== MSMEG_6059 IrpA in Mycolicibacterium smegmatis ==

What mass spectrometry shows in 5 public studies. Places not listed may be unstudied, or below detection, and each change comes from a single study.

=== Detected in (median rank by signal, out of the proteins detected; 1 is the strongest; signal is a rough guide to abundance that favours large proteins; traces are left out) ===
- cultured cells | rank 140 of 3600 (5 studies, 84 to 1700)

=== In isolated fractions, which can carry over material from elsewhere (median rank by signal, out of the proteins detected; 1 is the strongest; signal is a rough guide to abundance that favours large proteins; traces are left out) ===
- cultured cells, ribosomes | rank 90 of 3100 (1 study)

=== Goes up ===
- zinc-limited vs zinc-replete medium [Mycolicibacterium smegmatis mc2155 wild-type cultures]: 84-fold (n=3)

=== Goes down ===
- ΔaltRP mutant vs wild type, both zinc-limited [Mycolicibacterium smegmatis mc2155 altRP operon deletion mutant cultures vs Mycolicibacterium smegmatis mc2155 wild-type cultures]: 2.5-fold (n=3)